**Gallus gallus ALAD Delta-aminolevulinic acid dehydratase**

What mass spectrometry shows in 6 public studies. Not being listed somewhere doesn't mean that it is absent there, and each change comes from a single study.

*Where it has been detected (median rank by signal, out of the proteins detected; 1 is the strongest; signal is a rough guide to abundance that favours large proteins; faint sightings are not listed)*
* liver	rank 340 of 1200 (1 study)
* skeletal muscle	rank 320 of 1000 (1 study)
* DT40 cells	rank 1500 of 6100 (1 study)
* midbrain	rank 1800 of 5800 (1 study)
* bursa of Fabricius (Gallus gallus with Reticuloendotheliosis virus)	rank 2000 of 5600 (1 study)
* chondrogenic micromass culture	rank 2800 of 5900 (1 study)

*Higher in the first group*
* chondrogenic micromass cultures from chicken embryonic limb bud chondroprogenitor cells; day 15 vs day 1 of chondrogenic culture: 1.8x (n=3)
* chondrogenic micromass cultures from chicken embryonic limb bud chondroprogenitor cells; day 6 vs day 1 of chondrogenic culture: 2.2x (n=3)

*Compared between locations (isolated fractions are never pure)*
* Gallus gallus embryo cells; migrasomes (collagen) vs cell body: 1.5x lower (n=3)
* Gallus gallus embryo cells; migrasomes (trypsin) vs cell body: 1.6x lower (n=2)